qsox1 (Sulfhydryl oxidase) in Xenopus tropicalis

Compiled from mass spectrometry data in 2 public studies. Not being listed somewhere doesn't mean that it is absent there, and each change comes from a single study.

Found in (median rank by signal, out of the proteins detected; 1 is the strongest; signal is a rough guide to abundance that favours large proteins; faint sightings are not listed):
• toe tip — #450 of 2300 (1 study)
• toe tip with claw — #540 of 2100 (1 study)
• back skin — #670 of 2100 (1 study)

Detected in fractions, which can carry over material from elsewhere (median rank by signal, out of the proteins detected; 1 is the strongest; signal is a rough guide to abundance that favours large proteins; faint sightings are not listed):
• skin, stratum corneum — #83 of 1200 (1 study)